# Equus caballus TAGLN – Transgelin

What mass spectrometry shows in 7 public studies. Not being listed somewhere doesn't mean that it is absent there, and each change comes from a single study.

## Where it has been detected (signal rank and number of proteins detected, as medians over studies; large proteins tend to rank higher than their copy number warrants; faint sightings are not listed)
  myofibroblasts	no. 41 of 3200 (1 study)
  deep digital flexor tendon	no. 66 of 3900 (1 study)
  common digital extensor tendon	no. 75 of 3800 (1 study)
  superficial digital flexor tendon	no. 84 of 4600 (1 study)
  right ventricle	no. 250 of 4600 (1 study)
  right atrium	no. 270 of 3900 (2 studies, 210 to 320)
  endometrium	no. 220 of 2000 (1 study)
  left atrium	no. 280 of 3100 (3 studies, 180 to 310)
  left ventricle	no. 420 of 3600 (2 studies, 310 to 530)
  articular cartilage	no. 500 of 3000 (1 study)

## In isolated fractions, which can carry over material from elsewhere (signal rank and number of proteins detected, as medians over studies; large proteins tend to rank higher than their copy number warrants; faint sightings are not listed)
  co-culture, culture medium	no. 72 of 600 (1 study)
  myofibroblasts, culture medium	no. 170 of 610 (1 study)